**APZ42_028389 – Cytochrome b5, Daphnia magna**

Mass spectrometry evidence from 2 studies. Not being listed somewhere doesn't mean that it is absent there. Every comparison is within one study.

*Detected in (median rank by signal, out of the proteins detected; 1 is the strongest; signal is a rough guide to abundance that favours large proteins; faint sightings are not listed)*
• gut; #210 of 5000 (1 study)
• whole organism; #280 of 2300 (1 study)
• whole body; #500 of 4400 (1 study)